**PA1112 – Glucose/Sorbosone dehydrogenase domain-containing protein, Pseudomonas aeruginosa [Q9I4M3]**

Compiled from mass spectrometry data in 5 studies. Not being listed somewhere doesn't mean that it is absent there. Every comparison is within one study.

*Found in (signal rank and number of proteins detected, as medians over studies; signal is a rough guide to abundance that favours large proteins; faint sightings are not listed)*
• cultured cells: no. 1400 of 3800 (5 studies, 480 to 1700)

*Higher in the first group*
• Pseudomonas aeruginosa clinical isolate LESB58 grown in cation-adjusted Mueller-Hinton broth; hydrogen peroxide (2 h) vs untreated 2 h control: 3.4-fold (n=4)

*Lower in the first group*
• Pseudomonas aeruginosa clinical isolate LESB58 grown in cation-adjusted Mueller-Hinton broth; piperacillin (4 h) vs untreated 4 h control: 8-fold (n=4)